**Gallus gallus SRGAP3 Isoform of F1NVK8, Uncharacterized protein**

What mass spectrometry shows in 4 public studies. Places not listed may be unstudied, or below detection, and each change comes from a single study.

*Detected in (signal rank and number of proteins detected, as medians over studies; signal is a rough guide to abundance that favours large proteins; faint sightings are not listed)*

- brain | no. 1400 of 6300 (1 study)
- bursa of Fabricius (Gallus gallus with Reticuloendotheliosis virus) | no. 1600 of 5600 (1 study)
- DT40 cells | no. 3300 of 6100 (1 study)

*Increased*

- chondrogenic micromass cultures from chicken embryonic limb bud chondroprogenitor cells | day 15 vs day 1 of chondrogenic culture | 1.6x (n=3)